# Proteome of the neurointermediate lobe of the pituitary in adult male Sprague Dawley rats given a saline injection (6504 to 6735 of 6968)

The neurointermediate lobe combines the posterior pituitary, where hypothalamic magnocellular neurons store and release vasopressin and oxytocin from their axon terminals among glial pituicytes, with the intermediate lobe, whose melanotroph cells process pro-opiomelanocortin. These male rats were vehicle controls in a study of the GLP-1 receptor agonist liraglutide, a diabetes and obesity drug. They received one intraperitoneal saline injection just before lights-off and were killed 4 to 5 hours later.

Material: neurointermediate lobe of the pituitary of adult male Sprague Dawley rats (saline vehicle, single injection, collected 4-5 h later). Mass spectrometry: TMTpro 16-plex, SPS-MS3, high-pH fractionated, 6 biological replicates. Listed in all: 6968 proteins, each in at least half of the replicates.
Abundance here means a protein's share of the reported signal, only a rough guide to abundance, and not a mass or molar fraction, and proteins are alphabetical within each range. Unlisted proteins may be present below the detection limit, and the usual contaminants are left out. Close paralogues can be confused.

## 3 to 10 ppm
A0A8I5Y6C6 (Uncharacterized protein)
A0A8I5ZQ09 (Uncharacterized protein)
A0A8I6AP25 (Uncharacterized protein)
AABR07028748.1 (Gp_dh_N domain-containing protein)
AABR07034730.2 (Ig-like domain-containing protein)
Abcd4 (ATP-binding cassette subfamily D member 4)
Abi3bp (ABI family member 3-binding protein)
Abracl (ABRA C-terminal-like)
Acot3 (Acyl-CoA thioesterase 3)
Adamts3 (ADAM metallopeptidase with thrombospondin type 1, motif 3)
Adh5 (Alcohol dehydrogenase class-3)
Adhfe1 (Hydroxyacid-oxoacid transhydrogenase, mitochondrial)
Akap11 (A-kinase anchor protein 11)
Akap6 (A-kinase anchor protein 6)
Akr1b7 (Aldo-keto reductase family 1 member B7)
Amz2 (Archaemetzincin-2)
Anks1b (Ankyrin repeat and sterile alpha motif domain-containing protein 1B)
Atp11a (Phospholipid-transporting ATPase)
Bcl2 (Apoptosis regulator Bcl-2)
Bop1 (Ribosome biogenesis protein BOP1)
Brd7 (Bromodomain-containing 7)
Btd (Biotinidase)
Camkv (CaM kinase-like vesicle-associated protein)
Cbx6 (Chromobox 6)
Ccdc136 (Coiled-coil domain-containing 136)
Ccdc177 (Coiled-coil domain-containing 177)
Ccdc40 (Coiled-coil domain-containing 40)
Ccdc92b (Coiled-coil domain-containing 92B)
Ccnk (Ccnk protein)
Ces1f (Liver carboxylesterase 1F)
Cetn3 (Centrin 3)
Cfap298 (Cilia- and flagella-associated protein 298)
Ciao2a (Cytosolic iron-sulfur assembly component 2A)
Coa4 (Chchd8 protein)
Coa6 (Cytochrome c oxidase assembly factor 6)
Col3a1 (Collagen alpha-1(III) chain)
Col4a6 (Collagen type IV alpha 6 chain)
Cpsf4 (Cleavage and polyadenylation-specificity factor subunit 4)
Crabp2 (Cellular retinoic acid-binding protein 2)
Crppa (D-ribitol-5-phosphate cytidylyltransferase)
Ctso (Cathepsin O)
Ctu1 (Cytoplasmic tRNA 2-thiolation protein 1)
Cxxc5 (CXXC-type zinc finger protein 5)
Cyb561 (Cytochrome b-561)
Cyp27a1 (Sterol 26-hydroxylase, mitochondrial)
Cyp2d4 (Cytochrome P450 2D4)
Cyp4f4 (Cytochrome P450 4F4)
Cyth1 (Cytohesin-1)
Daglb (sn-1-specific diacylglycerol lipase)
Dcaf11 (DDB1- and CUL4-associated factor 11)
Dcaf6 (DDB1 and CUL4-associated factor 6)
Dcun1d2 (Defective in cullin neddylation 1 domain-containing 2)
Ddo (D-aspartate oxidase)
Derl1 (Derlin)
Dgka (Diacylglycerol kinase alpha)
Dimt1 (rRNA adenine N(6)-methyltransferase)
Dnaaf2 (Protein kintoun)
Dnmt1 (DNA (cytosine-5)-methyltransferase)
Ecsit (Evolutionarily conserved signaling intermediate in Toll pathway, mitochondrial)
Efhc1 (EF-hand domain-containing 1)
Ehmt1 (Euchromatic histone lysine methyltransferase 1)
Emc2 (ER membrane protein complex subunit 2)
ENSRNOG00000066926 (Ig-like domain-containing protein)
Epha7 (Ephrin type-A receptor 7)
Ephb3 (Receptor protein-tyrosine kinase)
Eva1c (Eva-1 homolog C)
Evi5 (Ecotropic viral integration site 5)
Fabp4 (Fatty acid-binding protein, adipocyte)
Fadd (FAS-associated death domain protein)
Fam118a (Family with sequence similarity 118, member A)
Fam118b (Protein FAM118B)
Fam174b (Family with sequence similarity 174, member B)
Fbn2 (Fibrillin 2)
Fbxo45 (F-box/SPRY domain-containing protein 1)
Foxp1 (Forkhead box protein P1)
Gatb (Glutamyl-tRNA amidotransferase subunit B)
Gdpd5 (Glycerophosphodiester phosphodiesterase domain-containing 5)
Gemin5 (Gem (nuclear organelle)-associated protein 5)
Gfra2 (GDNF family receptor alpha 2)
Ggt5 (Glutathione hydrolase 5 proenzyme)
Gpalpp1 (GPALPP motifs-containing protein 1)
Grb10 (Growth factor receptor-bound protein 10)
Grip2 (Glutamate receptor-interacting protein 2)
Gtpbp6 (GTP-binding protein 6 (putative))
Hck (Tyrosine-protein kinase HCK)
Hmgn1 (High mobility group nucleosome-binding domain 1)
Hopx (Homeodomain-only protein)
Ifitm2 (Interferon-induced transmembrane protein 2)
Ift46 (Intraflagellar transport protein 46 homolog)
Isoc2 (Isochorismatase domain-containing protein 2)
Itgb3 (Integrin beta)
Kank3 (KN motif and ankyrin repeat domains 3)
Kcna5 (Potassium voltage-gated channel subfamily A member 5)
Kxd1 (KxDL motif-containing protein 1)
Ldb3 (LIM domain-binding 3)
Lgals8 (Galectin-8)
Lifr (Leukemia inhibitory factor receptor)
Lipt1 (Lipoyltransferase 1)
LOC100912585 (Mitogen-activated protein kinase 7)
LOC102546572 (Zinc finger protein 709-like)
LOC103692976 (Cyclin T1)
Lrp8 (LDL receptor-related protein 8)
Lsm1 (U6 snRNA-associated Sm-like protein LSm1)
Lynx1 (Ly6/neurotoxin 1)
Maf1 (Repressor of RNA polymerase III transcription MAF1 homolog)
Magee1 (Melanoma-associated antigen E1)
Map3k3 (Mitogen-activated protein kinase kinase kinase 3)
Mcpt1 (Mast cell protease 1)
Mctp1 (Multiple C2 and transmembrane domain-containing protein 1)
Med14 (Mediator of RNA polymerase II transcription subunit 14)
Mettl1 (Methyltransferase-like 1)
Mkrn1 (Makorin ring finger protein 1)
Mlf1 (Myeloid leukemia factor 1)
Mmp19 (Matrix metallopeptidase 19)
Morc2 (MORC family CW-type zinc finger 2)
Mpzl2 (Epithelial V-like antigen 1 (Predicted))
Mrpl46 (Large ribosomal subunit protein mL46)
Mrtfa (Myocardin-related transcription factor A)
Mt-nd2 (NADH-ubiquinone oxidoreductase chain 2)
Mthfd2l (Bifunctional methylenetetrahydrofolate dehydrogenase/cyclohydrolase 2, mitochondrial)
Naa30 (N(alpha)-acetyltransferase 30, NatC catalytic subunit)
Nab1 (NGFI-A-binding protein 1)
Nadk (NAD(+) kinase)
Ncbp2as2 (NCBP2 antisense 2 (head to head))
Ncor1 (Nuclear receptor corepressor 1)
Necab1 (N-terminal EF-hand calcium-binding protein 1)
Nlgn3 (Neuroligin-3)
Nob1 (RNA-binding protein NOB1)
Nr4a1 (Nuclear receptor subfamily 4 group A member 1)
Nsdhl (Sterol-4-alpha-carboxylate 3-dehydrogenase, decarboxylating)
Nt5m (5',3'-nucleotidase, mitochondrial)
Oma1 (Metalloendopeptidase OMA1, mitochondrial)
Osbpl11 (Oxysterol-binding protein)
Pacrg (Parkin coregulated)
Pcdhac2 (Cadherin-related neuronal receptor c2)
Pdlim2 (PDZ and LIM domain protein 2)
Per1 (Period circadian protein homolog 1)
Pex26 (Peroxisomal biogenesis factor 26)
Pgam2 (Phosphoglycerate mutase 2)
Pgbd5 (PiggyBac transposable element-derived 5)
Pik3ip1 (Phosphoinositide-3-kinase-interacting protein 1)
Pld1 (Phospholipase)
Pnkd (PNKD metallo-beta-lactamase domain-containing)
Poglut2 (KDEL (Lys-Asp-Glu-Leu) containing 1, isoform CRA_a)
Pole4 (DNA polymerase epsilon 4, accessory subunit)
Polr1d (RCG42593, isoform CRA_b)
Polr3a (DNA-directed RNA polymerase subunit)
Ppp1cc (Serine/threonine-protein phosphatase PP1-gamma catalytic subunit)
Ppp1r37 (Protein phosphatase 1 regulatory subunit 37)
Prcc (Papillary renal cell carcinoma (Translocation-associated) (Predicted))
Prkch (Protein kinase C eta type)
Prps1 (Ribose-phosphate pyrophosphokinase 1)
Pum3 (Pumilio homolog 3)
Pxk (PX domain-containing protein kinase-like protein)
Qpctl (Glutaminyl-peptide cyclotransferase)
Rab25 (RAB25, member RAS oncogene family)
Raf1 (RAF proto-oncogene serine/threonine-protein kinase)
Ramac (RNA guanine-7 methyltransferase-activating subunit)
Rarres2 (Retinoic acid receptor responder 2)
Raver2 (Ribonucleoprotein, PTB-binding 2)
Rbpj (Recombination signal-binding protein for immunoglobulin kappa J region)
Rbpms2 (RNA binding protein, mRNA processing factor 2)
Rcan1 (Calcipressin-1)
Retreg3 (Fam134c protein)
Rfc3 (Replication factor C (Activator 1) 3)
RGD1306271 (Similar to KIAA1549 protein)
Rhof (Ras homolog family member F, filopodia associated)
Rhoj (Ras homolog family member J)
Rnf220 (Ring finger protein 220)
Rtn4r (Reticulon-4 receptor)
Saraf (Store-operated calcium entry-associated regulatory factor)
Sdc3 (Syndecan)
Sde2 (UBL fusion protein SDE2)
Sema4f (Semaphorin-4F)
Sema7a (Sema domain, immunoglobulin domain (Ig), and GPI membrane anchor, (Semaphorin) 7A (Predicted))
Sez6 (Seizure-related 6 homolog)
Shmt1 (Serine hydroxymethyltransferase)
Sipa1l2 (Signal-induced proliferation-associated 1-like protein 2)
Six6 (SIX homeobox 6)
Slc25a23 (Similar to solute carrier family 25 (Mitochondrial carrier)
Slco3a1 (Solute carrier organic anion transporter family member 3A1)
Smim26 (RGD1566320 (Predicted))
Smpd2 (Sphingomyelin phosphodiesterase 2)
Smpdl3a (Cyclic GMP-AMP phosphodiesterase SMPDL3A)
Sned1 (Insulin responsive sequence DNA binding protein-1, isoform CRA_a)
Sod3 (Extracellular superoxide dismutase [Cu-Zn])
Spata33 (Spermatogenesis-associated 33)
Sst (Somatostatin)
St14 (Suppressor of tumorigenicity 14 protein homolog)
St3gal4 (CMP-N-acetylneuraminate-beta-galactosamide-alpha-2,3-sialyltransferase 4)
Syne3 (Spectrin repeat-containing, nuclear envelope family member 3)
Taf12 (TATA-box-binding protein-associated factor 12)
Tceal1 (Transcription elongation factor A protein-like 1)
Ten1 (RCG35178, isoform CRA_a)
Tex9 (RCG56676, isoform CRA_b)
Thg1l (Probable tRNA(His) guanylyltransferase)
Timm17a (Mitochondrial import inner membrane translocase subunit Tim17-A)
Timmdc1 (Complex I assembly factor TIMMDC1, mitochondrial)
Tle5 (TLE family member 5)
Tmem115 (Transmembrane protein 115)
Tmem158 (Transmembrane protein 158)
Tmem238 (Transmembrane protein 238)
Tmem9 (Tmem9 protein)
Tnfrsf21 (Tumor necrosis factor receptor superfamily member 21)
Traf3ip1 (TRAF3-interacting protein 1)
Trim24 (RCG27932, isoform CRA_a)
Trmt1l (TRMT1-like protein)
Trmt5 (tRNA methyltransferase 5)
Tsen54 (RCG32786, isoform CRA_b)
Tspan5 (Tetraspanin-5)
Ttc21b (Tetratricopeptide repeat domain 21B)
Ttc4 (Tetratricopeptide repeat domain 4)
Tubg2 (Tubulin, gamma 2)
Txnl4b (Thioredoxin-like protein)
Ubtd2 (Ubiquitin domain containing 2)
Ulk3 (Serine/threonine-protein kinase ULK3)
Usp33 (Ubiquitin carboxyl-terminal hydrolase)
Vangl2 (Vang-like protein 2)
Wdr33 (Uncharacterized protein)
Wdr77 (Methylosome protein WDR77)
Wwc3 (WWC family member 3)
Wwp1 (WW domain-containing E3 ubiquitin protein ligase 1)
Xpot (Exportin for tRNA)
Yif1a (Protein YIF1)
Yipf5 (Protein YIPF5)
Ypel5 (Protein yippee-like)
Zc3h13 (Zinc finger CCCH type-containing 13)
Zfp219 (Zinc finger protein 219)
Zfp592 (Zinc finger protein 592)
Zfp869 (RCG38640, isoform CRA_a)
Znf24 (Zinc finger protein 24)
Zscan22 (Zinc finger and SCAN domain-containing 22)